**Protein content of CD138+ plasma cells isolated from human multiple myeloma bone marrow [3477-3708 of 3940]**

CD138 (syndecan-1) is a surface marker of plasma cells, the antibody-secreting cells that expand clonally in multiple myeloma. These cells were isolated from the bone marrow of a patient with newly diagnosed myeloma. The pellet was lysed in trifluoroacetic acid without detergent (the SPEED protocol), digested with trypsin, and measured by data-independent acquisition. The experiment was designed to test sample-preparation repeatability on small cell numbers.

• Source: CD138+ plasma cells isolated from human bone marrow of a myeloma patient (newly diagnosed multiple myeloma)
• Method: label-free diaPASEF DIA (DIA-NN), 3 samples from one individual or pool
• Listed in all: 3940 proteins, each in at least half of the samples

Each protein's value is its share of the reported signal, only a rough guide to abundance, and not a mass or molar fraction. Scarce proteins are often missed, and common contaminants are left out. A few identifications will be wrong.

{"gene": "MCM2", "abundance (ppm)": 19}
{"gene": "MCMBP", "abundance (ppm)": 19}
{"gene": "TDRKH", "abundance (ppm)": 19}
{"gene": "KPNA6", "abundance (ppm)": 19}
{"gene": "TRIM56", "abundance (ppm)": 19}
{"gene": "USP24", "abundance (ppm)": 18}
{"gene": "PELO", "abundance (ppm)": 18}
{"gene": "TOE1", "abundance (ppm)": 18}
{"gene": "INTS14", "abundance (ppm)": 18}
{"gene": "UNC119B", "abundance (ppm)": 18}
{"gene": "RHOB", "abundance (ppm)": 18}
{"gene": "RFX5", "abundance (ppm)": 18}
{"gene": "UXS1", "abundance (ppm)": 18}
{"gene": "VPS36", "abundance (ppm)": 18}
{"gene": "HS2ST1", "abundance (ppm)": 18}
{"gene": "CREBBP", "abundance (ppm)": 18}
{"gene": "SESN1", "abundance (ppm)": 18}
{"gene": "STS", "abundance (ppm)": 18}
{"gene": "CEP41", "abundance (ppm)": 18}
{"gene": "ST14", "abundance (ppm)": 18}
{"gene": "ZNF740", "abundance (ppm)": 18}
{"gene": "POLR1E", "abundance (ppm)": 18}
{"gene": "MX1", "abundance (ppm)": 18}
{"gene": "DHRS11", "abundance (ppm)": 18}
{"gene": "IFT27", "abundance (ppm)": 18}
{"gene": "ORC2", "abundance (ppm)": 18}
{"gene": "BROX", "abundance (ppm)": 18}
{"gene": "SAMD9L", "abundance (ppm)": 18}
{"gene": "SF3B4", "abundance (ppm)": 18}
{"gene": "MCM4", "abundance (ppm)": 18}
{"gene": "HPX", "abundance (ppm)": 18}
{"gene": "TRMT1L", "abundance (ppm)": 18}
{"gene": "PRRC2A", "abundance (ppm)": 18}
{"gene": "PPP4C", "abundance (ppm)": 18}
{"gene": "DGKE", "abundance (ppm)": 18}
{"gene": "CEP131", "abundance (ppm)": 18}
{"gene": "SMG9", "abundance (ppm)": 18}
{"gene": "DDX43", "abundance (ppm)": 18}
{"gene": "WASHC5", "abundance (ppm)": 18}
{"gene": "NUBP1", "abundance (ppm)": 18}
{"gene": "ADD3", "abundance (ppm)": 18}
{"gene": "CHCHD4", "abundance (ppm)": 18}
{"gene": "ZBTB38", "abundance (ppm)": 18}
{"gene": "CACTIN", "abundance (ppm)": 17}
{"gene": "RPP30", "abundance (ppm)": 17}
{"gene": "TCIRG1", "abundance (ppm)": 17}
{"gene": "SPPL2A", "abundance (ppm)": 17}
{"gene": "NHLRC3", "abundance (ppm)": 17}
{"gene": "NFKB2", "abundance (ppm)": 17}
{"gene": "SERPINB8", "abundance (ppm)": 17}
{"gene": "APTX", "abundance (ppm)": 17}
{"gene": "TOMM34", "abundance (ppm)": 17}
{"gene": "RNF181", "abundance (ppm)": 17}
{"gene": "MARK2", "abundance (ppm)": 17}
{"gene": "COMMD9", "abundance (ppm)": 17}
{"gene": "POGZ", "abundance (ppm)": 17}
{"gene": "ZC3H7B", "abundance (ppm)": 17}
{"gene": "MTA1", "abundance (ppm)": 17}
{"gene": "FGA", "abundance (ppm)": 17}
{"gene": "WASF2", "abundance (ppm)": 17}
{"gene": "TBXAS1", "abundance (ppm)": 17}
{"gene": "GTPBP10", "abundance (ppm)": 17}
{"gene": "ENTPD4", "abundance (ppm)": 17}
{"gene": "STX8", "abundance (ppm)": 17}
{"gene": "TCTN3", "abundance (ppm)": 17}
{"gene": "PRPSAP1", "abundance (ppm)": 17}
{"gene": "LSG1", "abundance (ppm)": 17}
{"gene": "ABHD12", "abundance (ppm)": 17}
{"gene": "ZFP91", "abundance (ppm)": 17}
{"gene": "UAP1L1", "abundance (ppm)": 17}
{"gene": "SLC16A1", "abundance (ppm)": 17}
{"gene": "AFG2A", "abundance (ppm)": 17}
{"gene": "POGLUT3", "abundance (ppm)": 17}
{"gene": "SFSWAP", "abundance (ppm)": 17}
{"gene": "PKP1", "abundance (ppm)": 17}
{"gene": "TRADD", "abundance (ppm)": 17}
{"gene": "OSBPL3", "abundance (ppm)": 17}
{"gene": "AGPAT5", "abundance (ppm)": 17}
{"gene": "PCIF1", "abundance (ppm)": 17}
{"gene": "EIF4E3", "abundance (ppm)": 17}
{"gene": "SETD3", "abundance (ppm)": 17}
{"gene": "CRYL1", "abundance (ppm)": 17}
{"gene": "PLBD1", "abundance (ppm)": 17}
{"gene": "SRSF5", "abundance (ppm)": 17}
{"gene": "ZNF598", "abundance (ppm)": 17}
{"gene": "CCDC43", "abundance (ppm)": 17}
{"gene": "KPNA2", "abundance (ppm)": 17}
{"gene": "INTS3", "abundance (ppm)": 17}
{"gene": "PPP3R1", "abundance (ppm)": 16}
{"gene": "NACC1", "abundance (ppm)": 16}
{"gene": "CIAO2B", "abundance (ppm)": 16}
{"gene": "USP11", "abundance (ppm)": 16}
{"gene": "MEMO1", "abundance (ppm)": 16}
{"gene": "HDAC6", "abundance (ppm)": 16}
{"gene": "ACTR1B", "abundance (ppm)": 16}
{"gene": "RARS2", "abundance (ppm)": 16}
{"gene": "NUP85", "abundance (ppm)": 16}
{"gene": "MED1", "abundance (ppm)": 16}
{"gene": "LARP4", "abundance (ppm)": 16}
{"gene": "EP400", "abundance (ppm)": 16}
{"gene": "PRORP", "abundance (ppm)": 16}
{"gene": "SYTL1", "abundance (ppm)": 16}
{"gene": "NCKAP1", "abundance (ppm)": 16}
{"gene": "DNMBP", "abundance (ppm)": 16}
{"gene": "KLK5", "abundance (ppm)": 16}
{"gene": "PUM3", "abundance (ppm)": 16}
{"gene": "KDM3B", "abundance (ppm)": 16}
{"gene": "S100A14", "abundance (ppm)": 16}
{"gene": "MAP4K1", "abundance (ppm)": 16}
{"gene": "FGD2", "abundance (ppm)": 16}
{"gene": "TLN2", "abundance (ppm)": 16}
{"gene": "RBM12B", "abundance (ppm)": 16}
{"gene": "RAB6D", "abundance (ppm)": 16}
{"gene": "INTS1", "abundance (ppm)": 16}
{"gene": "LZIC", "abundance (ppm)": 16}
{"gene": "PPFIA1", "abundance (ppm)": 16}
{"gene": "UTP23", "abundance (ppm)": 16}
{"gene": "SOAT1", "abundance (ppm)": 16}
{"gene": "VRK2", "abundance (ppm)": 16}
{"gene": "SENP8", "abundance (ppm)": 16}
{"gene": "MTG1", "abundance (ppm)": 16}
{"gene": "LANCL1", "abundance (ppm)": 16}
{"gene": "RPIA", "abundance (ppm)": 16}
{"gene": "BPHL", "abundance (ppm)": 16}
{"gene": "IMPACT", "abundance (ppm)": 16}
{"gene": "FCGR2B", "abundance (ppm)": 16}
{"gene": "PLBD2", "abundance (ppm)": 16}
{"gene": "THUMPD3", "abundance (ppm)": 16}
{"gene": "TLK1", "abundance (ppm)": 16}
{"gene": "GABPA", "abundance (ppm)": 16}
{"gene": "BIN1", "abundance (ppm)": 16}
{"gene": "AKAP12", "abundance (ppm)": 16}
{"gene": "MCM6", "abundance (ppm)": 15}
{"gene": "PDPR", "abundance (ppm)": 15}
{"gene": "ARL2", "abundance (ppm)": 15}
{"gene": "GTF3C3", "abundance (ppm)": 15}
{"gene": "ZNF316", "abundance (ppm)": 15}
{"gene": "TAF10", "abundance (ppm)": 15}
{"gene": "DDX55", "abundance (ppm)": 15}
{"gene": "SMC6", "abundance (ppm)": 15}
{"gene": "ZNF800", "abundance (ppm)": 15}
{"gene": "MMAA", "abundance (ppm)": 15}
{"gene": "BABAM1", "abundance (ppm)": 15}
{"gene": "PPAN", "abundance (ppm)": 15}
{"gene": "CEP43", "abundance (ppm)": 15}
{"gene": "TFB2M", "abundance (ppm)": 15}
{"gene": "ARFGEF1", "abundance (ppm)": 15}
{"gene": "PCF11", "abundance (ppm)": 15}
{"gene": "ORC4", "abundance (ppm)": 15}
{"gene": "PPP3CA", "abundance (ppm)": 15}
{"gene": "FCHSD2", "abundance (ppm)": 15}
{"gene": "OARD1", "abundance (ppm)": 15}
{"gene": "WDR13", "abundance (ppm)": 15}
{"gene": "ZCRB1", "abundance (ppm)": 15}
{"gene": "FBH1", "abundance (ppm)": 15}
{"gene": "PDPK1", "abundance (ppm)": 15}
{"gene": "LCMT1", "abundance (ppm)": 15}
{"gene": "CHST12", "abundance (ppm)": 15}
{"gene": "TCF3", "abundance (ppm)": 15}
{"gene": "POLR2C", "abundance (ppm)": 15}
{"gene": "HOOK1", "abundance (ppm)": 15}
{"gene": "GCHFR", "abundance (ppm)": 15}
{"gene": "PLEK", "abundance (ppm)": 15}
{"gene": "UBR1", "abundance (ppm)": 15}
{"gene": "STX4", "abundance (ppm)": 15}
{"gene": "PSMG4", "abundance (ppm)": 15}
{"gene": "ORC3", "abundance (ppm)": 15}
{"gene": "ZNF346", "abundance (ppm)": 15}
{"gene": "ATF7IP", "abundance (ppm)": 15}
{"gene": "ACSL5", "abundance (ppm)": 15}
{"gene": "RIPK1", "abundance (ppm)": 15}
{"gene": "LYSMD3", "abundance (ppm)": 15}
{"gene": "RAP1A", "abundance (ppm)": 15}
{"gene": "ZCCHC8", "abundance (ppm)": 15}
{"gene": "RDH11", "abundance (ppm)": 15}
{"gene": "XPOT", "abundance (ppm)": 15}
{"gene": "SAP30BP", "abundance (ppm)": 15}
{"gene": "EXOG", "abundance (ppm)": 15}
{"gene": "EPN2", "abundance (ppm)": 15}
{"gene": "IRF2BP1", "abundance (ppm)": 14}
{"gene": "CNOT10", "abundance (ppm)": 14}
{"gene": "ACBD5", "abundance (ppm)": 14}
{"gene": "MED4", "abundance (ppm)": 14}
{"gene": "ELP1", "abundance (ppm)": 14}
{"gene": "POLRMT", "abundance (ppm)": 14}
{"gene": "INTS4", "abundance (ppm)": 14}
{"gene": "RPS6KA3", "abundance (ppm)": 14}
{"gene": "CRYBG3", "abundance (ppm)": 14}
{"gene": "PRCC", "abundance (ppm)": 14}
{"gene": "RAVER2", "abundance (ppm)": 14}
{"gene": "EPB41L2", "abundance (ppm)": 14}
{"gene": "YIPF4", "abundance (ppm)": 14}
{"gene": "CAMK2G", "abundance (ppm)": 14}
{"gene": "STAU2", "abundance (ppm)": 14}
{"gene": "AMDHD2", "abundance (ppm)": 14}
{"gene": "DNTTIP2", "abundance (ppm)": 14}
{"gene": "WDR89", "abundance (ppm)": 14}
{"gene": "SHC1", "abundance (ppm)": 14}
{"gene": "TIA1", "abundance (ppm)": 14}
{"gene": "CDK12", "abundance (ppm)": 14}
{"gene": "PHIP", "abundance (ppm)": 14}
{"gene": "SCYL3", "abundance (ppm)": 14}
{"gene": "CWC27", "abundance (ppm)": 14}
{"gene": "DHX36", "abundance (ppm)": 14}
{"gene": "GCSH", "abundance (ppm)": 14}
{"gene": "EIF4G3", "abundance (ppm)": 14}
{"gene": "RBM47", "abundance (ppm)": 14}
{"gene": "YAF2", "abundance (ppm)": 14}
{"gene": "CTNND1", "abundance (ppm)": 14}
{"gene": "ZNF326", "abundance (ppm)": 14}
{"gene": "NOA1", "abundance (ppm)": 14}
{"gene": "SREK1", "abundance (ppm)": 14}
{"gene": "TOX4", "abundance (ppm)": 14}
{"gene": "GORASP1", "abundance (ppm)": 14}
{"gene": "VAC14", "abundance (ppm)": 14}
{"gene": "ERAL1", "abundance (ppm)": 14}
{"gene": "OPA3", "abundance (ppm)": 13}
{"gene": "CDC73", "abundance (ppm)": 13}
{"gene": "RAMAC", "abundance (ppm)": 13}
{"gene": "MFN1", "abundance (ppm)": 13}
{"gene": "STING1", "abundance (ppm)": 13}
{"gene": "CP", "abundance (ppm)": 13}
{"gene": "DCAF13", "abundance (ppm)": 13}
{"gene": "ARF5", "abundance (ppm)": 13}
{"gene": "TTF2", "abundance (ppm)": 13}
{"gene": "MCM3AP", "abundance (ppm)": 13}
{"gene": "KIAA1143", "abundance (ppm)": 13}
{"gene": "CRNKL1", "abundance (ppm)": 13}
{"gene": "DHX38", "abundance (ppm)": 13}
{"gene": "CHCHD5", "abundance (ppm)": 13}
{"gene": "SEPTIN10", "abundance (ppm)": 13}
{"gene": "DHX16", "abundance (ppm)": 13}